**TLN2 (talin 2) in Equus caballus**

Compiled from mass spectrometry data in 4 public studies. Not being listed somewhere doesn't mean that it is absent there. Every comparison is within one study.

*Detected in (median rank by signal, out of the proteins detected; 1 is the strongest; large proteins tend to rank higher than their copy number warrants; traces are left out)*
right ventricle — no. 340 of 4600 (1 study)
left ventricle — no. 840 of 3600 (2 studies, 370 to 1300)
right atrium — no. 1200 of 3900 (2 studies, 380 to 2000)
superficial digital flexor tendon — no. 1800 of 4600 (1 study)
deep digital flexor tendon — no. 1700 of 3900 (1 study)
left atrium — no. 1500 of 3100 (3 studies, 400 to 1500)
common digital extensor tendon — no. 1900 of 3800 (1 study)